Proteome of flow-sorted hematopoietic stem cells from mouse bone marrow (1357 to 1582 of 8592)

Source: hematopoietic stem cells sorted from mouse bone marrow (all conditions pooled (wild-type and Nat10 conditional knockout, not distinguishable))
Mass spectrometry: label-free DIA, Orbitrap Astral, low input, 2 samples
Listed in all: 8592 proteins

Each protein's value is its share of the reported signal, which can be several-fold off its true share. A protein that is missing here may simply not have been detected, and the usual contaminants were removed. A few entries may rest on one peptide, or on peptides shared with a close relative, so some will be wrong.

rank	gene	accession	description	abundance (%)
1357	Dnajc9	Q91WN1	DnaJ homolog subfamily C member 9	0.014
1358	Slc43a3	A2AVZ9	Equilibrative nucleobase transporter 1	0.014
1359	Rmdn3	Q3UJU9	Regulator of microtubule dynamics protein 3	0.014
1360	Psma1	Q9R1P4	Proteasome subunit alpha type-1	0.014
1361	Fau	P62862	Ubiquitin-like FUBI-ribosomal protein eS30 fusion protein	0.014
1362	Plod3	Q9R0E1	Multifunctional procollagen lysine hydroxylase and glycosyltransferase LH3	0.014
1363	Usp14	Q9JMA1	Ubiquitin carboxyl-terminal hydrolase 14	0.014
1364	Swap70	Q6A028	Switch-associated protein 70	0.014
1365	Ogt	Q8CGY8	UDP-N-acetylglucosamine--peptide N-acetylglucosaminyltransferase 110 kDa subunit	0.014
1366	Pds5b	Q4VA53	Sister chromatid cohesion protein PDS5 homolog B	0.014
1367	Pi4ka	E9Q3L2	Phosphatidylinositol 4-kinase alpha	0.014
1368	Tbxas1	P36423	Thromboxane-A synthase	0.014
1369	Ide	Q9JHR7	Insulin-degrading enzyme	0.014
1370	Srsf9	Q9D0B0	Serine/arginine-rich splicing factor 9	0.014
1371	Ogfr	Q99PG2	Opioid growth factor receptor	0.014
1372	G6pdx	Q00612	Glucose-6-phosphate 1-dehydrogenase X	0.014
1373	Ktn1	Q61595	Kinectin	0.014
1374	Pold1	P52431	DNA polymerase delta catalytic subunit	0.014
1375	Vwf	Q8CIZ8	von Willebrand factor	0.014
1376	Abcf1	Q6P542	ATP-binding cassette sub-family F member 1	0.014
1377	Rps24	P62849	Small ribosomal subunit protein eS24	0.014
1378	Pds5a	Q6A026	Sister chromatid cohesion protein PDS5 homolog A	0.014
1379	Cdk11b	P24788	Cyclin-dependent kinase 11B	0.014
1380	Sod1	P08228	Superoxide dismutase [Cu-Zn]	0.014
1381	Eif2a	Q8BJW6	Eukaryotic translation initiation factor 2A	0.014
1382	Casp8	O89110	Caspase-8	0.014
1383	Acp1	Q9D358	Low molecular weight phosphotyrosine protein phosphatase	0.014
1384	Smc4	Q8CG47	Structural maintenance of chromosomes protein 4	0.014
1385	Prxl2a	Q9CYH2	Peroxiredoxin-like 2A	0.014
1386	Ddx27	Q921N6	Probable ATP-dependent RNA helicase DDX27	0.014
1387	Mgst1	Q91VS7	Microsomal glutathione S-transferase 1	0.014
1388	Dbi	P31786	Acyl-CoA-binding protein	0.014
1389	Apoa1	Q00623	Apolipoprotein A-I	0.014
1390	Trip12	G5E870	E3 ubiquitin-protein ligase TRIP12	0.014
1391	Psmd9	Q9CR00	26S proteasome non-ATPase regulatory subunit 9	0.014
1392	Coa3	Q9D2R6	Cytochrome c oxidase assembly factor 3 homolog, mitochondrial	0.014
1393	Frg1	P97376	Protein FRG1	0.014
1394	Smarcc1	P97496	SWI/SNF complex subunit SMARCC1	0.014
1395	Gspt2	Q149F3	Eukaryotic peptide chain release factor GTP-binding subunit ERF3B	0.014
1396	Rai14	Q9EP71	Ankycorbin	0.014
1397	Lsp1	P19973	Lymphocyte-specific protein 1	0.014
1398	Map4	P27546	Microtubule-associated protein 4	0.014
1399	Rpl30	P62889	Large ribosomal subunit protein eL30	0.014
1400	Nup188	Q6ZQH8	Nucleoporin NUP188	0.014
1401	Ada	P03958	Adenosine deaminase	0.014
1402	Diaph1	O08808	Protein diaphanous homolog 1	0.014
1403	Sltm	Q8CH25	SAFB-like transcription modulator	0.014
1404	Wdr18	Q4VBE8	WD repeat-containing protein 18	0.014
1405	Rpl7l1	Q9D8M4	Large ribosomal subunit protein uL30-like 1	0.014
1406	Spn	P15702	Leukosialin	0.014
1407	Fundc2	Q9D6K8	FUN14 domain-containing protein 2	0.014
1408	Creg1	O88668	Protein CREG1	0.014
1409	Xrcc6	P23475	X-ray repair cross-complementing protein 6	0.014
1410	Yipf4	Q8C407	Protein YIPF4	0.014
1411	Rab5b	P61021	Ras-related protein Rab-5B	0.014
1412	Rin3	P59729	Ras and Rab interactor 3	0.014
1413	Crkl	P47941	Crk-like protein	0.014
1414	Acadsb	Q9DBL1	Short/branched chain specific acyl-CoA dehydrogenase, mitochondrial	0.014
1415	Acbd3	Q8BMP6	Golgi resident protein GCP60	0.014
1416	Dctn2	Q99KJ8	Dynactin subunit 2	0.014
1417	Fip1l1	Q9D824	Pre-mRNA 3'-end-processing factor FIP1	0.014
1418	Eif3j1/Eif3j2	Q3UGC7	Eukaryotic translation initiation factor 3 subunit J-A	0.013
1419	Vcam1	P29533	Vascular cell adhesion protein 1	0.013
1420	Atxn2l	Q7TQH0	Ataxin-2-like protein	0.013
1421	Pak1ip1	Q9DCE5	p21-activated protein kinase-interacting protein 1	0.013
1422	Kgd4	Q9CQX8	Alpha-ketoglutarate dehydrogenase component 4	0.013
1423	Slc25a20	Q9Z2Z6	Mitochondrial carnitine/acylcarnitine carrier protein	0.013
1424	Gstp1	P19157	Glutathione S-transferase P 1	0.013
1425	Acp6	Q8BP40	Lysophosphatidic acid phosphatase type 6	0.013
1426	Arrb1	Q8BWG8	Beta-arrestin-1	0.013
1427	Lsm3	P62311	U6 snRNA-associated Sm-like protein LSm3	0.013
1428	Dync1li2	Q6PDL0	Cytoplasmic dynein 1 light intermediate chain 2	0.013
1429	Fam107b	Q3TGF2	Protein FAM107B	0.013
1430	Ranbp3	Q9CT10	Ran-binding protein 3	0.013
1431	Coq9	Q8K1Z0	Ubiquinone biosynthesis protein COQ9, mitochondrial	0.013
1432	Nomo1	Q6GQT9	BOS complex subunit NOMO1	0.013
1433	Gna13	P27601	Guanine nucleotide-binding protein subunit alpha-13	0.013
1434	Ostf1	Q62422	Osteoclast-stimulating factor 1	0.013
1435	Sf3b6	P59708	Splicing factor 3B subunit 6	0.013
1436	Msh2	P43247	DNA mismatch repair protein Msh2	0.013
1437	Psmc6	P62334	26S proteasome regulatory subunit 10B	0.013
1438	Gmfg	Q9ERL7	Glia maturation factor gamma	0.013
1439	Exosc9	Q9JHI7	Exosome complex component RRP45	0.013
1440	Srp54	P14576	Signal recognition particle subunit SRP54	0.013
1441	Rpl19	P84099	Large ribosomal subunit protein eL19	0.013
1442	Cyfip2	Q5SQX6	Cytoplasmic FMR1-interacting protein 2	0.013
1443	Mest	Q07646	Mesoderm-specific transcript protein	0.013
1444	Poldip3	Q8BG81	Polymerase delta-interacting protein 3	0.013
1445	Emg1	O35130	Ribosomal RNA small subunit methyltransferase NEP1	0.013
1446	Gart	Q64737	Trifunctional purine biosynthetic protein adenosine-3	0.013
1447	Yif1b	Q9CX30	Protein YIF1B	0.013
1448	Ndrg1	Q62433	Protein NDRG1	0.013
1449	Slc29a1	Q9JIM1	Equilibrative nucleoside transporter 1	0.013
1450	Rrs1	Q9CYH6	Ribosome biogenesis regulatory protein homolog	0.013
1451	Ipo5	Q8BKC5	Importin-5	0.013
1452	Gnas	P63094	Guanine nucleotide-binding protein G(s) subunit alpha isoforms short	0.013
1453	Ero1a	Q8R180	ERO1-like protein alpha	0.013
1454	Rdh11	Q9QYF1	Retinol dehydrogenase 11	0.013
1455	Impdh1	P50096	Inosine-5'-monophosphate dehydrogenase 1	0.013
1456	Ifi35	Q9D8C4	Interferon-induced 35 kDa protein homolog	0.013
1457	Zmpste24	Q80W54	CAAX prenyl protease 1 homolog	0.013
1458	Ttc28	Q80XJ3	Tetratricopeptide repeat protein 28	0.013
1459	Hnrnpul1	Q8VDM6	Heterogeneous nuclear ribonucleoprotein U-like protein 1	0.013
1460	F11r	O88792	Junctional adhesion molecule A	0.013
1461	Imp3	Q921Y2	U3 small nucleolar ribonucleoprotein protein IMP3	0.013
1462	Sbds	P70122	Ribosome maturation protein SBDS	0.013
1463	Usp39	Q3TIX9	Ubiquitin carboxyl-terminal hydrolase 39	0.013
1464	Copg1	Q9QZE5	Coatomer subunit gamma-1	0.013
1465	Lrrc47	Q505F5	Leucine-rich repeat-containing protein 47	0.013
1466	Nol8	Q3UHX0	Nucleolar protein 8	0.013
1467	Kit	P05532	Mast/stem cell growth factor receptor Kit	0.013
1468	Lmf2	Q8C3X8	Lipase maturation factor 2	0.013
1469	Wasf2	Q8BH43	Actin-binding protein WASF2	0.013
1470	Isca2	Q9DCB8	Iron-sulfur cluster assembly 2 homolog, mitochondrial	0.013
1471	Nup50	Q9JIH2	Nuclear pore complex protein Nup50	0.013
1472	Opa1	P58281	Dynamin-like GTPase OPA1, mitochondrial	0.013
1473	Snrnp70	Q62376	U1 small nuclear ribonucleoprotein 70 kDa	0.013
1474	Cpsf1	Q9EPU4	Cleavage and polyadenylation specificity factor subunit 1	0.013
1475	Hmgn3	Q9DCB1	High mobility group nucleosome-binding domain-containing protein 3	0.013
1476	Mapk1	P63085	Mitogen-activated protein kinase 1	0.013
1477	Dnttip2	Q8R2M2	Deoxynucleotidyltransferase terminal-interacting protein 2	0.013
1478	Dhrs4	Q99LB2	Dehydrogenase/reductase SDR family member 4	0.013
1479	Smc2	Q8CG48	Structural maintenance of chromosomes protein 2	0.013
1480	Ndufs8	Q8K3J1	NADH dehydrogenase [ubiquinone] iron-sulfur protein 8, mitochondrial	0.013
1481	Sntb2	Q61235	Beta-2-syntrophin	0.013
1482	Nucb2	P81117	Nucleobindin-2	0.013
1483	Bag6	Q9Z1R2	Large proline-rich protein BAG6	0.013
1484	Exosc10	P56960	Exosome complex component 10	0.013
1485	Arhgap35	Q91YM2	Rho GTPase-activating protein 35	0.013
1486	Pbrm1	Q8BSQ9	Protein polybromo-1	0.013
1487	Syne3	Q4FZC9	Nesprin-3	0.013
1488	Stxbp2	Q64324	Syntaxin-binding protein 2	0.013
1489	M6pr	P24668	Cation-dependent mannose-6-phosphate receptor	0.013
1490	Ppp1r12a	Q9DBR7	Protein phosphatase 1 regulatory subunit 12A	0.013
1491	Apex1	P28352	DNA repair nuclease/redox regulator APEX1	0.013
1492	Mtpap	Q9D0D3	Poly(A) RNA polymerase, mitochondrial	0.013
1493	Sec63	Q8VHE0	Translocation protein SEC63 homolog	0.013
1494	Rad50	P70388	DNA repair protein RAD50	0.013
1495	Thoc1	Q8R3N6	THO complex subunit 1	0.013
1496	Pfkm	P47857	ATP-dependent 6-phosphofructokinase, muscle type	0.013
1497	Nup58	Q8R332	Nucleoporin p58/p45	0.013
1498	Snx1	Q9WV80	Sorting nexin-1	0.013
1499	Nadk2	Q8C5H8	NAD kinase 2, mitochondrial	0.013
1500	Mta1	Q8K4B0	Metastasis-associated protein MTA1	0.013
1501	Rhot1	Q8BG51	Mitochondrial Rho GTPase 1	0.013
1502	Gzf1	Q4VBD9	GDNF-inducible zinc finger protein 1	0.013
1503	Mad1l1	Q9WTX8	Mitotic spindle assembly checkpoint protein MAD1	0.013
1504	Akap8	Q9DBR0	A-kinase anchor protein 8	0.013
1505	Fmo2	Q8K2I3	Dimethylaniline monooxygenase [N-oxide-forming] 2	0.013
1506	Htra2	Q9JIY5	Serine protease HTRA2, mitochondrial	0.012
1507	Cavin1	O54724	Caveolae-associated protein 1	0.012
1508	Timm10	P62073	Mitochondrial import inner membrane translocase subunit Tim10	0.012
1509	Emc6	Q9CQW0	ER membrane protein complex subunit 6	0.012
1510	Cp	Q61147	Ceruloplasmin	0.012
1511	Pfdn1	Q9CWM4	Prefoldin subunit 1	0.012
1512	F5	O88783	Coagulation factor V	0.012
1513	Metap2	O08663	Methionine aminopeptidase 2	0.012
1514	Pcyox1l	Q8C7K6	Prenylcysteine oxidase 1-like	0.012
1515	Letm1	Q9Z2I0	Mitochondrial proton/calcium exchanger protein	0.012
1516	Fkbp9	Q9Z247	Peptidyl-prolyl cis-trans isomerase FKBP9	0.012
1517	Cherp	Q8CGZ0	Calcium homeostasis endoplasmic reticulum protein	0.012
1518	Esyt2	Q3TZZ7	Extended synaptotagmin-2	0.012
1519	Eml2	Q7TNG5	Echinoderm microtubule-associated protein-like 2	0.012
1520	Capn1	O35350	Calpain-1 catalytic subunit	0.012
1521	Dcakd	Q8BHC4	Dephospho-CoA kinase domain-containing protein	0.012
1522	Gfm1	Q8K0D5	Elongation factor G, mitochondrial	0.012
1523	Msra	Q9D6Y7	Mitochondrial peptide methionine sulfoxide reductase	0.012
1524	Ppwd1	Q8CEC6	Peptidylprolyl isomerase domain and WD repeat-containing protein 1	0.012
1525	Bcl2l13	P59017	Bcl-2-like protein 13	0.012
1526	Pdk3	Q922H2	[Pyruvate dehydrogenase (acetyl-transferring)] kinase isozyme 3, mitochondrial	0.012
1527	Psmc3	O88685	26S proteasome regulatory subunit 6A	0.012
1528	Sgta	Q8BJU0	Small glutamine-rich tetratricopeptide repeat-containing protein alpha	0.012
1529	Ssbp3	Q9D032	Single-stranded DNA-binding protein 3	0.012
1530	Gpx7	Q99LJ6	Glutathione peroxidase 7	0.012
1531	Rbm15	Q0VBL3	RNA-binding protein 15	0.012
1532	Cbr3	Q8K354	Carbonyl reductase [NADPH] 3	0.012
1533	Cyp1b1	Q64429	Cytochrome P450 1B1	0.012
1534	Cab39	Q06138	Calcium-binding protein 39	0.012
1535	Drg1	P32233	Developmentally-regulated GTP-binding protein 1	0.012
1536	Hmox1	P14901	Heme oxygenase 1	0.012
1537	Atp2b1	G5E829	Plasma membrane calcium-transporting ATPase 1	0.012
1538	Tmx2	Q9D710	Thioredoxin-related transmembrane protein 2	0.012
1539	Ylpm1	Q9R0I7	YLP motif-containing protein 1	0.012
1540	Osbpl8	B9EJ86	Oxysterol-binding protein-related protein 8	0.012
1541	Apoo	Q9DCZ4	MICOS complex subunit Mic26	0.012
1542	Wtap	Q9ER69	Pre-mRNA-splicing regulator WTAP	0.012
1543	Atp6v0a1	Q9Z1G4	V-type proton ATPase 116 kDa subunit a 1	0.012
1544	Sec11c	Q9D8V7	Signal peptidase complex catalytic subunit SEC11C	0.012
1545	Crnkl1	P63154	Crooked neck-like protein 1	0.012
1546	Las1l	A2BE28	Ribosomal biogenesis protein LAS1L	0.012
1547	Bckdha	P50136	2-oxoisovalerate dehydrogenase subunit alpha, mitochondrial	0.012
1548	Wipf1	Q8K1I7	WAS/WASL-interacting protein family member 1	0.012
1549	Myo18a	Q9JMH9	Unconventional myosin-XVIIIa	0.012
1550	Nasp	Q99MD9	Nuclear autoantigenic sperm protein	0.012
1551	Purb	O35295	Transcriptional regulator protein Pur-beta	0.012
1552	Kpna2	P52293	Importin subunit alpha-1	0.012
1553	Ehd3	Q9QXY6	EH domain-containing protein 3	0.012
1554	Tomm5	B1AXP6	Mitochondrial import receptor subunit TOM5 homolog	0.012
1555	Atp13a1	Q9EPE9	Endoplasmic reticulum transmembrane helix translocase	0.012
1556	Rab9a	Q9R0M6	Ras-related protein Rab-9A	0.012
1557	Pbx3	O35317	Pre-B-cell leukemia transcription factor 3	0.012
1558	Cacybp	Q9CXW3	Calcyclin-binding protein	0.012
1559	Rrp9	Q91WM3	U3 small nucleolar RNA-interacting protein 2	0.012
1560	Timm21	Q8CCM6	Mitochondrial import inner membrane translocase subunit Tim21	0.012
1561	Prkd2	Q8BZ03	Serine/threonine-protein kinase D2	0.012
1562	Flt4	P35917	Vascular endothelial growth factor receptor 3	0.012
1563	Glul	P15105	Glutamine synthetase	0.012
1564	Plcg2	Q8CIH5	1-phosphatidylinositol 4,5-bisphosphate phosphodiesterase gamma-2	0.012
1565	Niban2	Q8R1F1	Protein Niban 2	0.012
1566	Rasa3	Q60790	Ras GTPase-activating protein 3	0.012
1567	Ndufa2	Q9CQ75	NADH dehydrogenase [ubiquinone] 1 alpha subcomplex subunit 2	0.012
1568	Trnt1	Q8K1J6	CCA tRNA nucleotidyltransferase 1, mitochondrial	0.012
1569	Pbdc1	Q9D0B6	Protein PBDC1	0.012
1570	Tmed3	Q78IS1	Transmembrane emp24 domain-containing protein 3	0.012
1571	Lamtor1	Q9CQ22	Ragulator complex protein LAMTOR1	0.012
1572	Twf1	Q91YR1	Twinfilin-1	0.012
1573	Mccc1	Q99MR8	Methylcrotonoyl-CoA carboxylase subunit alpha, mitochondrial	0.012
1574	Ythdf3	Q8BYK6	YTH domain-containing family protein 3	0.012
1575	Arl5b	Q9D4P0	ADP-ribosylation factor-like protein 5B	0.012
1576	Eps15	P42567	Epidermal growth factor receptor substrate 15	0.012
1577	Prcp	Q7TMR0	Lysosomal Pro-X carboxypeptidase	0.012
1578	Tm9sf4	Q8BH24	Transmembrane 9 superfamily member 4	0.012
1579	Orc1	Q9Z1N2	Origin recognition complex subunit 1	0.012
1580	Ezr	P26040	Ezrin	0.012
1581	Pfdn2	O70591	Prefoldin subunit 2	0.012
1582	Atrx	Q61687	Transcriptional regulator ATRX	0.012